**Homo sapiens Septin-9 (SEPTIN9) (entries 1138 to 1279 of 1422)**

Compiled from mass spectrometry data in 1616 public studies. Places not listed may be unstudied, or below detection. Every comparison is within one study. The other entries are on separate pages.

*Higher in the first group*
- differentiation day 3 (72 h) vs proliferating myoblasts (day -1) — immortalized human KM155C25 skeletal muscle satellite cells — 1.6-fold (n=3)
- differentiation day 4 (96 h) vs proliferating myoblasts (day -1) — immortalized human KM155C25 skeletal muscle satellite cells — 1.6-fold (n=3)
- hepatocellular carcinoma tumor vs adjacent non-tumor tissue — liver tissue from patients with hepatocellular carcinoma — 1.6-fold (n=124)
- hepatocellular carcinoma tumor vs matched adjacent non-tumor tissue — liver tissue of hepatocellular carcinoma patients — 1.5-fold (n=8)
- lymphocyte-rich hepatocellular carcinoma vs adjacent normal tissue — formalin-fixed paraffin-embedded liver tissue from patients with hepatocellular carcinoma — 1.6-fold (n=13)
- severe alcohol-related hepatitis vs healthy liver — RIPA-soluble protein fraction of human liver tissue — 1.8-fold (n=11)
- alcohol-related cirrhosis vs healthy liver — RIPA-soluble protein fraction of human liver tissue — 1.6-fold (n=11)
- severe alcohol-related hepatitis vs alcohol-related cirrhosis — RIPA-insoluble protein fraction of human liver tissue — 1.5-fold (n=11)
- M2 macrophages vs monocytes — monocyte-derived myeloid cells from healthy human blood donors vs monocytes from healthy human blood donors — 1.5-fold (n=3)
- radioresistant vs parental (radiosensitive) — human MDA-MB-231 triple-negative breast cancer cells — 1.5-fold (n=3)
- acinar cell carcinoma vs normal — formalin-fixed paraffin-embedded pancreas tissue from people — 2.2-fold (n=9)
- pancreatoblastoma vs normal — formalin-fixed paraffin-embedded pancreas tissue from people — 2.5-fold (n=9)
- pancreatic ductal adenocarcinoma vs normal — formalin-fixed paraffin-embedded pancreas tissue from people — 3.4-fold (n=9)
- PC3 prostate cancer cells vs benign RWPE-1 cells, both in MEM — human PC3 prostate cancer cells vs human RWPE-1 benign prostate epithelial cells — 2.1-fold (n=3)
- doxycycline-induced EWSR1-FLI1 knockdown vs untreated — human POE Ewing sarcoma cells with doxycycline-inducible EWSR1-FLI1 shRNA — 1.7-fold (n=3)
- doxycycline-induced EWSR1-FLI1 knockdown vs untreated — human RD-ES Ewing sarcoma cells with doxycycline-inducible EWSR1-FLI1 shRNA — 1.6-fold (n=3)
- day 18 vs day 0 of neuronal induction, 2D culture — human ReNcell neural stem cells differentiated into neurons — 1.8-fold (n=2)
- doxycycline-induced EWSR1-FLI1 knockdown vs untreated — human RH-1 Ewing sarcoma cells with doxycycline-inducible EWSR1-FLI1 shRNA — 1.8-fold (n=3)
- palbociclib 6 days vs 2 days — human RPE1 cells arrested in G1 with palbociclib — 1.3-fold (n=3)
- TNF plus cycloheximide (4 h) vs before treatment — culture supernatant of human THP-1 cells — 8.1-fold (n=4)
- TNF plus cycloheximide (24 h) vs before treatment — culture supernatant of human THP-1 cells — 5.7-fold (n=4)
- PMA-differentiated M0 macrophages vs undifferentiated THP-1 monocytes — PMA-differentiated human THP-1 macrophages vs human THP-1 cells — 1.8-fold (n=3)

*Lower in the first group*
- 22Rv1 prostate cancer cells vs benign RWPE-1 cells, both in MEM — human 22Rv1 prostate cancer cells vs human RWPE-1 benign prostate epithelial cells — 3.2-fold (n=3)
- actinomycin D + nutlin-3a vs untreated — human A549 lung carcinoma cells (lysate) — 1.7-fold (n=3)
- term vs second trimester gestation — extracellular vesicles isolated from human amniotic fluid — 1.8-fold (n=6)
- ML-792 (SUMOi) vs DMSO, 24 h after induction — chromatin fraction of human BLaER1 cells — 1.5-fold (n=3)
- adipogenic differentiation (14 days) vs undifferentiated — human bone marrow-derived mesenchymal stromal cells expanded in culture — 2.3-fold (n=5)
- development group (neonates and infants) vs children and adults — brain microvessels isolated from post-mortem human cortex — 2-fold (n=10)
- 96 h after BCR stimulation vs before stimulation — primary chronic lymphocytic leukemia B cells from peripheral blood of patients, cultured ex vivo — 1.6-fold (n=6)
- colon tumour vs non-tumour mucosa — extracellular vesicles isolated from the interstitium of human colon tissue — 1.9-fold (n=10)
- neurons vs neural progenitor cells — cortical neurons differentiated from human induced pluripotent stem cells vs neural progenitor cells differentiated from human induced pluripotent stem cells — 3.6-fold (n=6)
- cortical organoids (IDMA medium) vs undifferentiated iPSCs — 10-week cortical organoids differentiated from human induced pluripotent stem cells vs human induced pluripotent stem cells (UCLiOO017-A-1 line) — 1.8-fold (n=3)
- cortical organoids (BrainPhys medium) vs undifferentiated iPSCs — 10-week cortical organoids differentiated from human induced pluripotent stem cells vs human induced pluripotent stem cells (UCLiOO017-A-1 line) — 2.5-fold (n=3)
- CHIP knockout vs wild type, both with DMSO — human cultured cell line — 1.6-fold (n=3)
- doxycycline-induced anti-PRSS35 shRNA vs anti-PRSS35 shRNA without doxycycline (DMSO) — extracellular matrix purified from cultured human dermal fibroblasts with inducible shRNA, treated with sorbitol — 1.6-fold (n=3)
- 14 days of differentiation (PBS) vs undifferentiated — human neural stem cells differentiated in culture for 14 days vs human neural stem cells in culture — 1.6-fold (n=3)
- 30 days of differentiation vs undifferentiated stem cells — human neocortex-derived neuroepithelial stem cell cultures — 1.5-fold (n=3)
- 60 days of differentiation vs undifferentiated stem cells — human neocortex-derived neuroepithelial stem cell cultures — 1.5-fold (n=3)
- late basophilic stage vs proerythroblast/early basophilic stage — FACS-sorted erythroid cells from in vitro differentiation of human CD34+ hematopoietic stem and progenitor cells — 1.5-fold (n=4)
- polychromatophilic stage vs late basophilic stage — FACS-sorted erythroid cells from in vitro differentiation of human CD34+ hematopoietic stem and progenitor cells — 2-fold (n=4)
- STIL vs FOXJ1-negative epithelium — laser-microdissected epithelial cells from human fallopian tube lesions and high-grade serous carcinoma — 1.6-fold (n=8)
- MG132 vs DMSO in cysteine-free medium — human HEK293T cells — 1.5-fold (n=4)
- 5 µM chlordecone vs DMSO vehicle (24 h) — differentiated human HepaRG cells — 2.4-fold (n=3)
- chlordecone vs none, both with 10 nM bafilomycin A1 (24 h) — differentiated human HepaRG cells — 2.3-fold (n=3)
- 5 µM chlordecone vs DMSO (24 h) — differentiated human HepaRG cells — 1.9-fold (n=3)
- 5 µM chlordecone vs DMSO (48 h) — differentiated human HepaRG cells — 3.4-fold (n=3)
- HNF4A DNA-binding domain deletion vs wild type, at day 16 — immature hepatocytes (day 16 of differentiation) derived from human embryonic stem cells — 1.6-fold (n=4)
- HCMV infection (72 h) vs mock, in wild-type cells — human HFF-1 foreskin fibroblasts — 2.2-fold (n=4)
- HCMV infection (72 h) vs mock, in ZAP knockout cells — human HFF-1 foreskin fibroblasts — 1.8-fold (n=4)
- Torin2 (24 h) vs DMSO — human HMC3 microglial cells — 1.9-fold (n=3)
- Ngn2-induced neurons (18 days) vs hiPSCs — human hiPSC-derived Ngn2-induced neurons vs human hiPSCs — 1.7-fold (n=2)
- day 40 neurons vs undifferentiated iPSCs — human iPSC-derived NGN2-induced glial-free excitatory neurons (igNeurons) differentiated from iPSCs — 1.8-fold (n=3)
- day 7 of neuronal induction vs undifferentiated iPSCs — human iPSC-derived cells carrying doxycycline-inducible NGN2, cultured feeder-free — 1.5-fold (n=3)
- day 14 of neuronal induction vs undifferentiated iPSCs — human iPSC-derived cells carrying doxycycline-inducible NGN2, cultured feeder-free — 1.8-fold (n=3)
- iPSC 201B7 vs parental dermal fibroblasts — human induced pluripotent stem cells 201B7 vs human dermal fibroblasts HDF1388 in culture — quantified only in Fibroblasts (n=3)
- pro-fibrotic conditions (no bFGF, higher seeding density) vs control (bFGF) — decellularized extracellular matrix deposited by iPSC-derived cardiac fibroblasts — 2.8-fold (n=3)
- day 60 vs day 5 of maturation, cTnC D65A mutant — human iPSC-derived cardiomyocytes — 2.1-fold (n=3)
- day 28 of neuronal differentiation vs undifferentiated iPSCs — human KOLF2.1J iPSCs differentiated into neurons in culture — 1.6-fold (n=5)
- day 7 of differentiation vs day 0 iPSCs — human Ff-I01 iPSCs differentiated into hepatocyte-like cells in 2D culture — 1.4-fold (n=3)
- chronic BRAF-inhibitor resistant vs parental, both DMSO-treated — human K029A melanoma cells — 1.5-fold (n=3)
- ATP6V1E1 knockdown vs non-targeting control — lysosomes isolated by Lyso-IP from human K562 CRISPRi cells (total lysosomal extract) — 2.2-fold (n=3)
- TGF-β1 (96 h) vs untreated — culture medium of human kidney PDGFRβ+ mesenchymal cells — 1.3-fold (n=3)
- lung adenocarcinoma vs matched adjacent normal lung — surgically resected lung tissue from lung adenocarcinoma patients — 2.2-fold (n=22)
- 500 nM brequinar (7 days) vs DMSO — human PaTu-8902 pancreatic cancer cells — 1.4-fold (n=3)
- 5 uM brequinar (7 days) vs DMSO — human PaTu-8902 pancreatic cancer cells — 1.8-fold (n=3)
- long-term zinc treatment vs untreated — human PC-3 prostate cancer cells — 1.9-fold (n=3)
- 10 µM TBBPA vs DMSO (8 days) — in vitro differentiated human SGBS adipocytes — 1.6-fold (n=4)
- ST8Sia2 siRNA silencing vs transfection reagent alone, both infected with T. cruzi — human SH-SY5Y neuroblastoma cells infected with Trypanosoma cruzi — 2-fold (n=3)
- oxaliplatin vs untreated, both with scramble siRNA — human SW620 colorectal cancer cells — 8.1-fold (n=3)
- oxaliplatin vs untreated, both with OGT knockdown — human SW620 colorectal cancer cells — 3.7-fold (n=3)
- chronic vs acute stimulation at day 6 — in vitro stimulated primary human T cells — 1.8-fold (n=3)
- chronic vs acute stimulation at day 8 — in vitro stimulated primary human T cells — 1.9-fold (n=3)
- U266 EVs vs MM.1s EVs — extracellular vesicles from human U266 multiple myeloma cells vs extracellular vesicles from human MM.1s multiple myeloma cells — 7.2-fold (n=3)
- stage T2-T3 grade 3 vs stage Ta grade 1 tumours — urothelial bladder cancer tissue from patients — 1.8-fold (n=6)
- TA shRNA knockdown vs no knockdown, both with doxycycline for 9 days — human WaGa Merkel cell carcinoma cells — 2-fold (n=3)
- TA shRNA knockdown vs wild type (10 days) — human WaGa Merkel cell carcinoma cells — 2.6-fold (n=3)

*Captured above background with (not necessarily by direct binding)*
- CAR-BirA BioID vs control construct — streptavidin pull-downs from human 16HBE bronchial epithelial cells — 70-fold (n=4)
- anti-SND1 pull-down vs IgG, SARS-CoV-2 infected cells — co-immunoprecipitations from human A549-ACE2 cells — 2.8-fold (n=2)
- nanoparticle set A enrichment vs no nanoparticles — human cerebrospinal fluid peptides in the flow-through of mixed-mode anion exchange glycopeptide enrichment — 12-fold (n=2)
- nanoparticle set B enrichment vs no nanoparticles — human cerebrospinal fluid peptides in the flow-through of mixed-mode anion exchange glycopeptide enrichment — 5.8-fold (n=2)
- DHX15 pull-down vs control IgG — immunoprecipitates from cultured human cells carrying a control Renilla sgRNA — 3-fold (n=3)
- biotin labeling vs no biotin, both after bafilomycin A1 pretreatment — streptavidin pull-downs from human cells expressing miniTurbo-OPTN-GFP — 4.3-fold (n=4)
- 45S rRNA FISH+ labeling vs control — streptavidin pull-downs of biotinylated proteins from fixed human cultured cells — 3.1-fold (n=3)
- IQGAP3 promoter region 1 DNA pull-down vs control pull-down — biotinylated DNA pull-downs from nuclear extracts of human glioblastoma stem cells — 9-fold (n=2)
- IQGAP3 promoter region 2 DNA pull-down vs control pull-down — biotinylated DNA pull-downs from nuclear extracts of human glioblastoma stem cells — 6.6-fold (n=2)
- TurboID-PARP7 pull-down vs parental cells without TurboID — streptavidin pull-downs of biotinylated proteins from human HAP1 cells — quantified only in TurboID-PARP7 (n=3)
- anti-IGF2BP3 pull-down vs control IgG, DMSO vehicle — anti-IGF2BP3 or control IgG immunoprecipitates from human HCT116 cells — 29-fold (n=3)
- anti-IGF2BP3 pull-down vs control IgG, tunicamycin — anti-IGF2BP3 or control IgG immunoprecipitates from human HCT116 cells — 35-fold (n=3)
- anti-IGF2BP3 pull-down with RNase wash vs control IgG, DMSO vehicle — anti-IGF2BP3 or control IgG immunoprecipitates from human HCT116 cells — 22-fold (n=3)
- AXL-BirA-HA pull-down vs BirA-HA alone, both not stimulated — BioID streptavidin pull-downs from human HEK293 cells — quantified only in AXL bait (n=3)
- BirA*-FLAG-HDLBP induced (doxycycline) vs uninduced, both with biotin — streptavidin pull-downs of biotinylated proteins from human HEK293 Flp-In T-REx cells carrying BirA*-FLAG-HDLBP — quantified only in HDLBP BioID (n=2)
- RNPS1 C-terminal deletion-TurboID vs NLS-TurboID control — streptavidin pull-downs of biotinylated proteins from human HEK293 Flp-In T-REx cells expressing FLAG-TurboID constructs — quantified only in RNPS1 DelC (n=4)
- RNPS1 RRM-TurboID vs NLS-TurboID control — streptavidin pull-downs of biotinylated proteins from human HEK293 Flp-In T-REx cells expressing FLAG-TurboID constructs — quantified only in RNPS1 RRM (n=4)
- TurboID-CFTR WT pull-down vs non-transfected cells — streptavidin pull-downs of biotinylated proteins from human HEK293 cells — 5.7-fold (n=4)
- TurboID-SCAPER pull-down vs untagged cells, both with combretastatin A4 — streptavidin pull-downs of biotinylated proteins from human Flp-In T-REx HEK293 cells — 2.2-fold (n=2)
- APEX-ABCC4 vs knockout cells without APEX construct, DMSO-treated — streptavidin pull-downs of APEX-ABCC4 proximity labeling in ABCC4-knockout HEK293 cells — quantified only in ABCC4 DMSO (n=2)
- HA-miniTurboID-DPP9 S730A pull-down vs cells without bait, both with thapsigargin — streptavidin pull-downs of biotinylated proteins from human HEK293 DPP9 knockout Flp-In T-REx cells — 9.4-fold (n=2)
- HDAC1-BirA* pull-down vs BirA*-NLS — streptavidin pull-downs from human HEK293T cells transiently expressing BirA* fusion proteins — 2.5-fold (n=3)
- APEX2-SEC16A vs APEX2 alone, in TECPR2 mutant cells — human 293T cells expressing APEX2 alone or APEX2-tagged ER exit site components — 2.1-fold (n=4)
- APEX2-SEC24A vs APEX2 alone, in TECPR2 mutant cells — human 293T cells expressing APEX2 alone or APEX2-tagged ER exit site components — 2.1-fold (n=4)
- nucleosome pull-down vs empty beads — streptavidin-bead pull-downs from human HEK293T cell lysate — 10-fold (n=3)
- chromatosome (unmodified H1.2) pull-down vs empty beads — streptavidin-bead pull-downs from human HEK293T cell lysate — 12-fold (n=3)
- EGFP-SEPT6 with RID-CA pull-down vs empty vector control — anti-EGFP pull-downs from human HEK293T cells — 190-fold (n=3)
- EGFP-SEPT6 with RID-WT pull-down vs empty vector control — anti-EGFP pull-downs from human HEK293T cells — 180-fold (n=3)
- EGFP-SEPT6-4KR with RID-WT pull-down vs empty vector control — anti-EGFP pull-downs from human HEK293T cells — 150-fold (n=3)
- AIFM1-HA pull-down vs mock — anti-HA pull-downs from human HEK293T AIFM1 knockout cells — quantified only in AIFM1-HA (n=4)
- GFP-WDFY2 pull-down vs GFP alone — GFP-Trap pull-downs from human hTERT-RPE1 cells stably expressing GFP-WDFY2 vs GFP-Trap pull-downs from human hTERT-RPE1 cells stably expressing GFP — quantified only in GFP-WDFY2 (n=3)
- AXL-BirA-HA pull-down vs BirA-HA alone, both not stimulated — BioID streptavidin pull-downs from human LN229 glioblastoma cells — 14-fold (n=3)
- AXL-BirA-HA pull-down vs BirA-HA alone, both stimulated with GAS6 — BioID streptavidin pull-downs from human LN229 glioblastoma cells — 9.1-fold (n=3)
- probe-labelled vs no-probe control, in tumor tissue — lung tumor tissue of non-small cell lung cancer patients — 2.3-fold (n=10)
- NDP52 IP vs control IP, both irradiated — human Group 3 medulloblastoma cells — 3.3-fold (n=3)
- BirA-KINDLIN3 vs wild type, both with biotin — streptavidin pull-downs from human NB4 promyelocytic leukemia cells differentiated with ATRA for 7 days — quantified only in BirA-KINDLIN3 + biotin (n=3)
- BirA*-KRasG12V pull-down vs BirA* alone, cells on plastic dishes — streptavidin pull-downs from a human pancreatic cell line (KP4, Suit-2 or h6c7) expressing BirA* constructs — 2.3-fold (n=3)
- YFP-PML pull-down vs wild-type control pull-down, both treated with 1 uM arsenic for 2 h — anti-GFP nanobody pull-downs from nuclear extracts of human U2OS cells — 3.1-fold (n=4)

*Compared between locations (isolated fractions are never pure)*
- embryonal carcinoma cells vs foreskin fibroblasts — Homo sapiens — 2-fold lower (n=3)
- late vs early endosomes, infected without amphotericin B — Homo sapiens A549 cells — 1.8-fold lower (n=3)
- primary adipocytes vs stromal vascular fraction — Homo sapiens — 3.8-fold lower (n=7)
- heparin cation exchange peak vs protein extract — guanidine-HCl extracts of thoracic aortic aneurysm tissue from patients — 2.5-fold higher (n=4)
- EV-rich SEC fraction vs bulk protein SEC fraction — Homo sapiens ascites — 12-fold higher (n=12)
- immune-enriched vs tumor-enriched cellular neighborhood — archival FFPE triple-negative breast cancer tissue, laser-microdissected cellular neighborhoods — 1.7-fold lower (n=4)
- nucleus vs cytosol, resting cells — Homo sapiens CD4+ T cells — 4.4-fold lower (n=3)
- membrane/organelle fraction vs cytosol, resting cells — Homo sapiens CD4+ T cells — 3.1-fold lower (n=3)
- CD8+ T cells vs B cells — Homo sapiens — 1.6-fold higher (n=4)
- isolated cerebral vessels vs bulk cortical tissue — cortical brain tissue of healthy adult humans — 1.9-fold lower (n=4)
- cortical plate vs ventricular zone — microdissected layers of human developing neocortex — 5.9-fold lower (n=4, technical repeats)
- nucleus vs cytoplasm in mock-infected cells — Homo sapiens cultured cells — 8.1-fold lower (n=4)
- supermeres vs extracellular vesicle pellet, 3D culture — conditioned medium of human DiFi colorectal cancer cells — 5.3-fold lower (n=3)
- heavy EVs vs small EVs — conditioned medium of human DiFi colorectal cancer cells grown in a 3D hollow-fiber bioreactor — 7.6-fold lower (n=4)
- non-vesicular fraction vs small EVs — conditioned medium of human DiFi colorectal cancer cells grown in a 3D hollow-fiber bioreactor — quantified only in Small EVs (n=4)
- embryonic stem cells vs foreskin fibroblasts — Homo sapiens — 2.5-fold lower (n=3)
- epithelium overlying fibroblastic foci vs IPF alveoli — laser-capture microdissected formalin-fixed lung tissue from humans — 1.5-fold higher (n=11)
- fibroblasts vs embryonic stem cells — Homo sapiens — 1.6-fold higher (n=3)
- fibroblastic foci vs IPF alveoli — laser-capture microdissected formalin-fixed lung tissue from humans — 3.7-fold higher (n=12)
- fibroblasts vs iPSCs — Homo sapiens — 1.8-fold higher (n=3)
- foreskin fibroblasts vs H9 embryonic stem cells — Homo sapiens — 1.4-fold higher (n=3)
- foreskin fibroblasts vs HS980 embryonic stem cells — Homo sapiens — 1.5-fold higher (n=3)
- nuclear vs cytoplasmic fraction, mock-infected — Homo sapiens foreskin fibroblasts — 8.9-fold lower (n=3)
- immortalized HCMEC/D3 cells vs primary HBMVEC — Homo sapiens — 1.9-fold higher (n=3)
- microsomes vs cell lysate — human HEK293T cells expressing cleavable epitope-tagged SEC61b — 1.4-fold lower (n=3)
- hepatic stellate cells vs hepatocytes — Homo sapiens — 4.1-fold higher (n=3)
- HT-29 cells vs iPSCs — Homo sapiens — 1.6-fold higher (n=3)
- Huh-7 Lunet hepatoma cells vs HEK293 cells — Homo sapiens — 2.8-fold higher (n=4)